**Cholic acid sulfate**

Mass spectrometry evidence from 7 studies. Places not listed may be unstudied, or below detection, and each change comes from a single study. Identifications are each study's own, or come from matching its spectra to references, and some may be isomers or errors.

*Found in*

- cecal contents (Mus musculus) — 3 studies
- colon contents (Mus musculus) — 2 studies
- feces (Homo sapiens) — 1 study
- cecal contents (Mus musculus with Clostridioides difficile) — 1 study
- cecum (Mus musculus) — 1 study
- colon mucosa (Mus musculus) — 1 study
- stomach contents (Mus musculus) — 1 study
- proximal small intestine contents (Mus musculus) — 1 study
- mid small intestine contents (Mus musculus) — 1 study
- distal small intestine contents (Mus musculus) — 1 study
- feces (microbial community with Homo sapiens) — 1 study

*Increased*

- restraint stress (collected immediately) vs naive — caecal contents of adult male colonized germ-free C57BL/6J mice — 4.2× (n=7)
- restraint stress (sampled immediately) vs naive — colonic mucosa of adult male colonized germ-free C57BL/6J mice — 5.3× (n=7)
- restraint stress (sampled 45 min later) vs naive — colonic mucosa of adult male colonized germ-free C57BL/6J mice — 4.2× (n=7)

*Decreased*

- amoxicillin vs vehicle — luminal contents of the proximal small intestine of C57BL/6 mice — 4.7× (n=6)